== Uncharacterized protein YKL075C (YKL075C) in Saccharomyces cerevisiae ==

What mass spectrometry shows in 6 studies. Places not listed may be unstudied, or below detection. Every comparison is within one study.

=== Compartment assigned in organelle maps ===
* cytosol — yeast cells

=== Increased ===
* oleate vs glucose as carbon source — whole cells of Saccharomyces cerevisiae strain BY4741 — 2.1-fold (n=4)

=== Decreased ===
* desiccated and rehydrated soluble fraction vs total lysate — clarified lysate of Saccharomyces cerevisiae BY4742 cells from log-phase culture — 2.1-fold (n=3)

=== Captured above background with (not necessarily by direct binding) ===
* Ama1-GFP pull-down in spo13Δ cells vs Esp1-GFP pull-down — anti-GFP pull-downs from meiotic Saccharomyces cerevisiae SK1 cells arrested at metaphase I (Cdc20 depleted) 8 h in sporulation medium — 7.8-fold (n=3)

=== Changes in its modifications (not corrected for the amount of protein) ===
* S163 phosphorylation (P36083): rapamycin for 1 h vs untreated, in npr1 deletion cells — Saccharomyces cerevisiae cells grown in synthetic dextrose complete medium — 2-fold higher (n=3)
* S163 phosphorylation (P36083): nitrogen starvation vs exponential growth, wild type — Saccharomyces cerevisiae wild-type cells grown in synthetic dextrose complete medium — 1.8-fold higher (n=6)